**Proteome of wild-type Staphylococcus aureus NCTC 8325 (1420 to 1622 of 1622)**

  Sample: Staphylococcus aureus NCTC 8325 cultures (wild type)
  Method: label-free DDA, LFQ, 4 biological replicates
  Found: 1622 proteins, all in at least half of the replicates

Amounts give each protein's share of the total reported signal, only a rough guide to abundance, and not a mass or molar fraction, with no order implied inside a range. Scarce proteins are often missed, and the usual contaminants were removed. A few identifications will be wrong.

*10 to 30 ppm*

| symbol | protein id | name |
| --- | --- | --- |
| copA | Q2FV64 | Copper-exporting P-type ATPase |
| dapA | Q9EZ12 | 4-hydroxy-tetrahydrodipicolinate synthase |
| ecfA2 | Q2FW35 | Energy-coupling factor transporter ATP-binding protein EcfA2 |
| graR | Q2G0E0 | Response regulator protein GraR |
| gtfA | Q2FUW7 | UDP-N-acetylglucosamine--peptide N-acetylglucosaminyltransferase GtfA subunit |
| hemA | Q2FXQ9 | Glutamyl-tRNA reductase |
| hptS | Q2G1E0 | Sensor protein kinase HptS |
| icaR | Q9RQQ0 | Biofilm operon icaADBC HTH-type negative transcriptional regulator IcaR |
| ilvC | Q2FWK4 | Ketol-acid reductoisomerase (NADP(+)) |
| kdpE | Q2FWH6 | Transcriptional regulatory protein KdpE |
| lip2 | Q2G155 | Lipase 2 |
| menA | Q2FZM0 | 1,4-dihydroxy-2-naphthoate octaprenyltransferase |
| menC | Q2G2V2 | o-succinylbenzoate synthase |
| menH | Q2FZL6 | Putative 2-succinyl-6-hydroxy-2,4-cyclohexadiene-1-carboxylate synthase |
| mnhA1 | Q2FZV1 | Na(+)/H(+) antiporter subunit A1 |
| narT | Q2FVN1 | Probable nitrate transporter NarT |
| nth | Q2FYH8 | Endonuclease III |
| psmA1 | P0C7Y1 | Phenol-soluble modulin alpha 1 peptide |
| pxpA | Q2FXX2 | 5-oxoprolinase subunit A |
| recO | Q2FY07 | DNA repair protein RecO |
| ribBA | Q2FXG1 | Riboflavin biosynthesis protein RibBA |
| SAOUHSC_00041 | Q2G1R1 | TfoX_N domain-containing protein |
| SAOUHSC_00054/SAOUHSC_00055 | Q2G1P9 | Uncharacterized lipoprotein SAOUHSC_00054 |
| SAOUHSC_00085 | Q2G1M2 | Uncharacterized protein |
| SAOUHSC_00094 | Q2G260 | Uncharacterized protein SAOUHSC_00094 |
| SAOUHSC_00107 | Q2G1L5 | Bifunctional metallophosphatase/5'-nucleotidase |
| SAOUHSC_00129 | Q2G1J3 | UDP-N-acetylglucosamine 2-epimerase |
| SAOUHSC_00163 | Q2G1G1 | Sce7726 family protein |
| SAOUHSC_00186 | Q2G1D9 | Lipoprotein, putative |
| SAOUHSC_00200 | Q2G1C5 | Membrane protein, putative |
| SAOUHSC_00202 | Q2G2P4 | DUF488 domain-containing protein |
| SAOUHSC_00235 | Q2G1B0 | PTS system glucose-specific EIIA component |
| SAOUHSC_00237 | Q2G1A8 | Methyltransf_25 domain-containing protein |
| SAOUHSC_00247 | Q2G198 | CBAH domain-containing protein |
| SAOUHSC_00278 | Q2G2Q5 | TIGR01741 family protein |
| SAOUHSC_00285 | Q2G168 | Putative hemin transport system permease protein HrtB |
| SAOUHSC_00297 | Q2G158 | MurR/RpiR family transcriptional regulator |
| SAOUHSC_00302 | Q2G153 | Oxidored_FMN domain-containing protein |
| SAOUHSC_00307 | Q2G148 | Deacetylase sirtuin-type domain-containing protein |
| SAOUHSC_00317 | Q2G138 | Glycerol-3-phosphate transporter |
| SAOUHSC_00320 | Q2G135 | FMN-dependent NADPH-azoreductase |
| SAOUHSC_00331 | Q2G1V7 | HTH cro/C1-type domain-containing protein |
| SAOUHSC_00345 | Q2G116 | Cytosolic protein |
| SAOUHSC_00429 | Q2G0U7 | MutT/nudix family protein, putative |
| SAOUHSC_00430 | Q2G0U6 | N-acetyltransferase domain-containing protein |
| SAOUHSC_00466 | Q2G0S8 | Putative 4-diphosphocytidyl-2-C-methyl-D-erythritol kinase |
| SAOUHSC_00482 | Q2G0R4 | Septum formation initiator family protein |
| SAOUHSC_00497 | Q2G0Q2 | HTH-type transcriptional regulator NorG |
| SAOUHSC_00556 | Q2G0K4 | Proline/betaine transporter, putative |
| SAOUHSC_00582 | Q2G0I3 | Rrf2 family transcriptional regulator |
| SAOUHSC_00610 | Q2G0F9 | DUF1934 family protein |
| SAOUHSC_00648 | Q2G2E4 | NupC/NupG family nucleoside CNT transporter |
| SAOUHSC_00723 | Q2G098 | Chorismate_bind domain-containing protein |
| SAOUHSC_00762 | Q2G060 | Undecaprenyl/decaprenyl-phosphate alpha-N-acetylglucosaminyl 1-phosphate transferase |
| SAOUHSC_00773 | Q2G278 | Probable autolysin LDP |
| SAOUHSC_00820 | Q2G008 | Uncharacterized protein |
| SAOUHSC_00925 | Q2FZR5 | ABC transporter domain-containing protein |
| SAOUHSC_00926 | Q2FZR4 | Oligopeptide ABC transporter, ATP-binding protein, putative |
| SAOUHSC_00927 | Q2FZR3 | Oligopeptide ABC transporter, substrate-binding protein, putative |
| SAOUHSC_00946 | Q2FZQ4 | RCK C-terminal domain-containing protein |
| SAOUHSC_00989 | Q2FZL1 | Aminotransferase |
| SAOUHSC_01047 | Q2G2B0 | Spermidine/putrescine ABC transporter, permease protein, putative |
| SAOUHSC_01070 | Q2FZG0 | YlbF family regulator |
| SAOUHSC_01108 | Q2FZC4 | Phosphoesterase |
| SAOUHSC_01123 | Q2FZB4 | XRE family transcriptional regulator |
| SAOUHSC_01290 | Q2FYY3 | DNA-binding protein |
| SAOUHSC_01314 | Q2FYW0 | Response regulator transcription factor |
| SAOUHSC_01358 | Q2G2N2 | AI-2E family transporter |
| SAOUHSC_01382 | Q2FYQ3 | Permease |
| SAOUHSC_01407 | Q2FYM8 | 5-bromo-4-chloroindolyl phosphate hydrolase |
| SAOUHSC_01440 | Q2FYK0 | Probable queuosine precursor transporter |
| SAOUHSC_01464 | Q2FYI3 | DUF1798 family protein |
| SAOUHSC_01583 | Q2FY82 | Conserved hypothetical phage protein |
| SAOUHSC_01644 | Q2FY29 | Lactamase_B domain-containing protein |
| SAOUHSC_01690 | Q2FXY5 | DNA_pol3_delta domain-containing protein |
| SAOUHSC_01694 | Q2G2A0 | Methyltransf_25 domain-containing protein |
| SAOUHSC_01724 | Q2FXV7 | Uncharacterized protein |
| SAOUHSC_01752 | Q2FXT2 | UPF0735 ACT domain-containing protein SAOUHSC_01752 |
| SAOUHSC_01799 | Q2FXN7 | Sensor protein kinase WalK |
| SAOUHSC_01832 | Q2FXK2 | Aminotran_5 domain-containing protein |
| SAOUHSC_01864 | Q2FXI3 | Lactamase_B domain-containing protein |
| SAOUHSC_01866 | Q2FXI1 | APH domain-containing protein |
| SAOUHSC_01919 | Q2G2Y3 | DUF4352 domain-containing protein |
| SAOUHSC_01978 | Q2FX99 | UPF0754 membrane protein SAOUHSC_01978 |
| SAOUHSC_01981 | Q2FX96 | Histidine kinase |
| SAOUHSC_01984 | Q2FX93 | Uncharacterized protein |
| SAOUHSC_01992 | Q2FX85 | Phosphotransferase system, EIIC domain protein |
| SAOUHSC_02001 | Q2G2N1 | Aromatic acid exporter family protein |
| SAOUHSC_02008 | Q2G2V7 | Teichoic acid translocation permease protein TagG |
| SAOUHSC_02036 | Q2FX62 | Phage structural protein, putative |
| SAOUHSC_02072 | Q2FX33 | Conserved hypothetical phage protein |
| SAOUHSC_02089 | Q2FX17 | Integrase, phage family, putative |
| SAOUHSC_02099 | Q2FX08 | Sensor protein VraS |
| SAOUHSC_02110 | Q2FWZ6 | Exonuclease domain-containing protein |
| SAOUHSC_02151 | Q2FWX0 | Phenol-soluble modulin export ABC transporter permease subunit PmtD |
| SAOUHSC_02232 | Q2FWP9 | Phi PVL orf 33-like protein |
| SAOUHSC_02282 | Q2FWK6 | Acetolactate synthase |
| SAOUHSC_02308 | Q2FWI3 | YdbS-like PH domain-containing protein |
| SAOUHSC_02324 | Q2FWG7 | HD domain-containing protein |
| SAOUHSC_02330 | Q2FWG1 | Phosphomethylpyrimidine kinase |
| SAOUHSC_02400 | Q2FW99 | PTS system mannitol-specific EIICB component |
| SAOUHSC_02442 | Q2FW65 | DUF2273 domain-containing protein |
| SAOUHSC_02458 | Q2FW59 | DUF3885 domain-containing protein |
| SAOUHSC_02467 | Q2FW50 | Alpha-acetolactate decarboxylase |
| SAOUHSC_02472 | Q2FW45 | AAA domain-containing protein |
| SAOUHSC_02530 | Q2FVZ1 | HTH marR-type domain-containing protein |
| SAOUHSC_02538 | Q2FVY3 | Molybdopterin synthase sulfur carrier subunit |
| SAOUHSC_02541 | Q2FVY1 | Molybdopterin-guanine dinucleotide biosynthesis protein MobB |
| SAOUHSC_02584 | Q2FVV7 | Inositol monophosphatase family protein |
| SAOUHSC_02599 | Q2FVU3 | Hex regulon repressor, putative |
| SAOUHSC_02608 | Q2FVT4 | HTH lysR-type domain-containing protein |
| SAOUHSC_02638 | Q2FVR4 | DUF218 domain-containing protein |
| SAOUHSC_02658 | Q2FVP4 | Membrane protein, putative |
| SAOUHSC_02677 | Q2FVM5 | GAF domain-containing protein |
| SAOUHSC_02678 | Q2FVM4 | Respiratory nitrate reductase, gamma subunit |
| SAOUHSC_02679 | Q2FVM3 | Respiratory nitrate reductase, delta subunit, putative |
| SAOUHSC_02682 | Q2FVM0 | Uroporphyrinogen-III C-methyltransferase |
| SAOUHSC_02731 | Q2FVI0 | Na_H_Exchanger domain-containing protein |
| SAOUHSC_02742 | Q2FVH0 | Amino acid transporter, putative |
| SAOUHSC_02754 | Q2FVG0 | ABC transporter, ATP-binding protein, putative |
| SAOUHSC_02783 | Q2FVD0 | Uncharacterized protein SAOUHSC_02783 |
| SAOUHSC_02788 | Q2FVC5 | Uncharacterized lipoprotein SAOUHSC_02788 |
| SAOUHSC_02789 | Q2FVC4 | Uncharacterized lipoprotein SAOUHSC_02789 |
| SAOUHSC_02811 | Q2G2L7 | RelA_SpoT domain-containing protein |
| SAOUHSC_02828 | Q2FVA5 | VOC domain-containing protein |
| SAOUHSC_02832 | Q2FVA1 | ABC transporter domain-containing protein |
| SAOUHSC_02876 | Q2FV61 | Aminotransferase |
| SAOUHSC_02915 | Q2FV24 | PepX_C domain-containing protein |
| SAOUHSC_02956 | Q2FUY9 | DNA-binding response regulator, putative |
| SAOUHSC_03028 | Q2FUS3 | DinB-like domain-containing protein |
| sarS | Q2G1N7 | HTH-type transcriptional regulator SarS |
| sasF | Q2FUW9 | Surface protein F |
| sbnB | Q2G1N2 | N-((2S)-2-amino-2-carboxyethyl)-L-glutamate dehydrogenase |
| splB | Q2FXC3 | Serine protease SplB |
| trhO | Q2FUS7 | tRNA uridine(34) hydroxylase |
| ugtP | Q2FZP7 | Processive diacylglycerol beta-glucosyltransferase |
| ureE | Q2G2K8 | Urease accessory protein UreE |
| ureG | Q2G273 | Urease accessory protein UreG |
| uvrC | Q2FZD0 | UvrABC system protein C |

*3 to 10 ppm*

| gene | protein id | description |
| --- | --- | --- |
| arlS | Q9KJN3 | Signal transduction histidine-protein kinase ArlS |
| crtP | Q2FV57 | 4,4'-diaponeurosporene oxygenase |
| ecfA1 | Q2FW34 | Energy-coupling factor transporter ATP-binding protein EcfA1 |
| emp | Q2G012 | Extracellular matrix protein-binding protein emp |
| essD | Q2G179 | Type VII secretion system protein EssD |
| fdhD | Q2FVX3 | Sulfur carrier protein FdhD |
| flp | Q2FVH6 | Protein flp |
| ftsL | Q2FZ95 | Cell division protein FtsL |
| graX | Q2G0E1 | Auxiliary protein GraX |
| hld | Q2FWM8 | Delta-hemolysin |
| lytM | O33599 | Glycyl-glycine endopeptidase LytM |
| nikE | Q2FYQ8 | Nickel import system ATP-binding protein NikE |
| rpmH | Q2FUQ0 | Large ribosomal subunit protein bL34 |
| SAOUHSC_00037 | Q2G1R5 | Pyr_redox_2 domain-containing protein |
| SAOUHSC_00046 | Q2G1Q6 | HTH lysR-type domain-containing protein |
| SAOUHSC_00057 | Q2G1P6 | M20_dimer domain-containing protein |
| SAOUHSC_00114 | Q2G1K8 | Capsular polysaccharide biosynthesis protein, putative |
| SAOUHSC_00120 | Q2G1K2 | UDP-N-acetylglucosamine 2-epimerase |
| SAOUHSC_00141 | Q2G1I2 | MpsC domain-containing protein |
| SAOUHSC_00191 | Q2G1D4 | Staphylococcal complement inhibitor |
| SAOUHSC_00251 | Q2G194 | ABC-2 type transporter transmembrane domain-containing protein |
| SAOUHSC_00279 | Q2G174 | DUF4467 domain-containing protein |
| SAOUHSC_00456 | Q2G2W8 | Initiation-control protein YabA |
| SAOUHSC_00565 | Q2G0J6 | YwdI family protein |
| SAOUHSC_00639 | Q2G2K9 | M50 family metallopeptidase |
| SAOUHSC_00663 | Q2G0E2 | N-acetyltransferase domain-containing protein |
| SAOUHSC_00671 | Q2G0D4 | Probable autolysin SsaALP |
| SAOUHSC_00695 | Q2G0B0 | CobW C-terminal domain-containing protein |
| SAOUHSC_00724 | Q2G097 | Chorismate binding enzyme, putative |
| SAOUHSC_00821 | Q2G007 | Phage protein |
| SAOUHSC_00972 | Q2FZM8 | Uncharacterized protein |
| SAOUHSC_01024 | Q2FZI0 | Uncharacterized protein |
| SAOUHSC_01156 | Q2FZ84 | S4 domain-containing protein |
| SAOUHSC_01173 | Q2FZ69 | Uncharacterized protein |
| SAOUHSC_01332 | Q2FYU2 | CAP domain-containing protein |
| SAOUHSC_01565 | Q2FYA0 | Phage-related protein |
| SAOUHSC_01580 | Q2FY84 | Phi PVL ORF 30-like protein |
| SAOUHSC_01796 | Q2FXP0 | Formamidopyrimidine-DNA glycosylase |
| SAOUHSC_01870 | Q2FXH7 | Pseudouridine synthase |
| SAOUHSC_01888 | Q2FXG0 | Riboflavin synthase, alpha subunit |
| SAOUHSC_01948 | Q2FXB7 | ABC transporter domain protein |
| SAOUHSC_02071 | Q2FX34 | Single-strand DNA-binding protein, putative |
| SAOUHSC_02073 | Q2FX32 | Conserved hypothetical phage protein |
| SAOUHSC_02075 | Q2FX30 | Conserved hypothetical phage protein |
| SAOUHSC_02171 | Q2FWV3 | Staphylokinase |
| SAOUHSC_02200 | Q2FWT0 | Conserved hypothetical phage protein |
| SAOUHSC_02248 | Q2G2N9 | N-acetyltransferase domain-containing protein |
| SAOUHSC_02257 | Q2FWN1 | Membrane anchored protein |
| SAOUHSC_02551 | Q2FVX2 | N-acetyltransferase domain-containing protein |
| SAOUHSC_02659 | Q2FVP3 | HTH tetR-type domain-containing protein |
| SAOUHSC_02726 | Q2FVI4 | Positive transcriptional activator, putative |
| SAOUHSC_02908 | Q2FV31 | Probable ketoamine kinase SAOUHSC_02908 |
| SAOUHSC_03017 | Q2FUT4 | N-acetyltransferase domain-containing protein |
| SAOUHSC_03041 | Q2FUR2 | Uncharacterized protein |
| sarV | Q2FVY9 | HTH-type transcriptional regulator SarV |
| sbnF | Q2G1M8 | 2-[(L-alanin-3-ylcarbamoyl)methyl]-3-(2-aminoethylcarbamoyl)-2-hydroxypropanoate synthase |
| ureC | Q2G2K5 | Urease subunit alpha |

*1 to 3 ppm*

| gene | protein id | protein name |
| --- | --- | --- |
| crtM | Q2FV59 | 4,4'-diapophytoene synthase |
| msrA1 | P0A084 | Peptide methionine sulfoxide reductase MsrA 1 |
| SAOUHSC_00198 | Q2G1C7 | Putative long chain fatty acid-CoA ligase VraA |
| SAOUHSC_01032 | Q2FZH2 | Cytochrome d ubiquinol oxidase, subunit II, putative |
| SAOUHSC_02953 | Q2FUZ2 | Putative hemin transport system permease protein HrtB |
| SAOUHSC_02955 | Q2FUZ0 | Sensor histidine kinase, putative |
| SAOUHSC_02961 | Q2FUY4 | HTH marR-type domain-containing protein |